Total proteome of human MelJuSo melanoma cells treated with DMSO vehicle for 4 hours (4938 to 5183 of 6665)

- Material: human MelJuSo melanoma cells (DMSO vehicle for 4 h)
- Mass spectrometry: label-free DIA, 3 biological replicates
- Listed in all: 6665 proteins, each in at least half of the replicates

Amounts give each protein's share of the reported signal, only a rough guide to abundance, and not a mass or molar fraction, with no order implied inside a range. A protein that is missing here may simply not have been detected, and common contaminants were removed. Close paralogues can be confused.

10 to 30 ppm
- ACD
- ACOT8
- ACOX3
- ACTR5
- ACVR1
- AGRN
- AMOTL2
- APOLD1
- ARHGAP35
- ARHGEF18
- ARMH3
- ASAP1
- ASMTL
- ATP11C
- BNIP1
- BORCS5
- C19orf25
- C2CD2L
- C2orf49
- C4A
- C5orf24
- CAMK4
- CBLL1
- CDIPT
- CDK11A
- CDK8
- CDYL
- CENPH
- CENPT
- CENPU
- CENPX
- CEP78
- CEP85
- CHIC2
- CHKA
- CNTNAP3
- COX16
- CPEB4
- CPS1
- CTDNEP1
- CTIF
- CTU1
- CYHR1
- DDX28
- DIPK2A
- DMXL1
- DNAJB14
- DNAJB4
- DOCK10
- DOLPP1
- DUSP23
- DYRK1A
- E2F4
- EPN2
- ETS1
- FAAP100
- FANCG
- FARP1
- FCHSD1
- FCRLA
- FLYWCH2
- GABPA
- GALT
- GHDC
- GNG2
- GOLGA7B
- GPAT4
- HAUS2
- HAUS5
- HDHD2
- HECTD3
- HERC1
- HIP1
- HIRA
- HSP90AA4P
- INO80D
- ITGA2
- ITPR1
- JUNB
- KBTBD6
- KCTD1
- KIAA0319L
- KIF16B
- LIN52
- LRRC14
- LRSAM1
- LYPLAL1
- LZTFL1
- MAF1
- MAP3K2
- METTL15
- MFAP3
- MIS12
- MMACHC
- MMADHC
- MORF4L2
- MPC2
- MRPL30
- MRPL32
- MRPL57
- MTCH1
- MTMR2
- MTMR4
- MYL1
- N4BP1
- NAA35
- NAGPA
- NARS2
- NAXD
- NBR1
- NDRG1
- NHERF2
- NSMCE3
- OBI1
- ORMDL3
- PCTP
- PDK2
- PFKFB3
- PI4K2B
- PLEKHF2
- PLSCR1
- PNPLA6
- POLR2M
- POMGNT1
- POP5
- PPHLN1
- PPP2R5A
- PPP2R5B
- PRMT6
- PRMT9
- PRR12
- PSEN2
- PTPRS
- PUS7L
- QSOX1
- RAB11FIP5
- RAB20
- RAF1
- RAI1
- RALGAPB
- RALGPS2
- RANGRF
- REPS2/REPS1
- RFT1
- RGS19
- RHBDF2
- RMC1
- RNASEH1
- RNF6
- RPAIN
- RPL26L1
- RRAS2
- RSRC1
- RUNX3
- SCAF11
- SCAMP2
- SCFD2
- SEC22A
- SETDB2
- SLAIN1
- SLC15A4
- SLC25A51
- SLC26A6
- SLC31A1
- SLC6A8
- SMAP1/SMAP2
- SNIP1
- SNX7
- SPATS2
- SPEN
- SQOR
- SRPX
- SUMF1
- SUV39H1
- TAF12
- TAF5L
- TAOK3
- TCP11L1
- TEDC1
- TIMM29
- TMEM63A
- TNIP1
- TOMM20
- TOP3B/TOP3A
- TPRG1L
- TRABD
- TRAPPC11
- TSC1
- TSC22D4
- TSEN54
- TTC19
- TXNRD2
- UBL7
- UBR2
- UCK1
- UNK
- UPF2
- UQCC4
- USF2
- USP1
- USP34
- UVRAG
- VAV2
- VIPAS39
- VTI1A
- WWP2
- YIF1A
- ZBTB21
- ZNF24
- ZNF346
- ZSWIM8

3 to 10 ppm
- AGA
- ALDH1A2/ALDH1B1/ALDH1A3
- ALG6
- BLOC1S2
- BOD1L1
- CCDC71L
- CCN3
- CDK16
- CENPE
- DNAJC21
- FBXO44
- FEZ2
- KCNN4
- KCTD3
- KIFC3
- KNOP1
- MAN1A2
- NEK6
- PEX6
- PHF8
- POLR3D
- PTAR1
- RAB22A
- SCAMP1
- SDHAF3
- SREBF2
- STARD7
- SUOX
- TFAP4
- TMEM135
- TRAPPC6A
- USP12/USP46
- WDFY2
- ZDHHC5
- ZMYM4